Title: Saccharomyces cerevisiae Transmembrane 9 superfamily member 3 (TMN3) [P40071]

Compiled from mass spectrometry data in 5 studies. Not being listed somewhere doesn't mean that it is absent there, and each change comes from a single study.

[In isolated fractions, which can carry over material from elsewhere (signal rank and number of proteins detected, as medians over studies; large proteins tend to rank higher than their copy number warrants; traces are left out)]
  cultured cells, ER membranes, Rtn1 immunoisolation | no. 390 of 2300 (1 study)
  cultured cells, ER membranes, Elo3 immunoisolation | no. 380 of 2100 (1 study)

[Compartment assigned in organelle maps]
  Golgi apparatus | yeast cells

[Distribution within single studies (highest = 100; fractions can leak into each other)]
  fractions of cultured cells: carbonate-washed membranes 100, ER membranes, Rtn1 immunoisolation 71, crude membranes 41, whole 13

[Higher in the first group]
  PAN3 deletion vs wild type — Saccharomyces cerevisiae cells — 2.1× (n=4)
  37 °C vs 23 °C in wild type — mitochondria isolated from Saccharomyces cerevisiae YPH499 cells — 1.5× (n=4)

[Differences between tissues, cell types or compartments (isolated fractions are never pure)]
  Elo3-isolated ER membranes vs whole cell lysate — Saccharomyces cerevisiae cells expressing Elo3 bait grown in SCD complete medium — 13× higher (n=3)
  Rtn1-isolated ER membranes vs whole cell lysate — Saccharomyces cerevisiae cells expressing Rtn1 bait grown in SCD complete medium — 11× higher (n=3)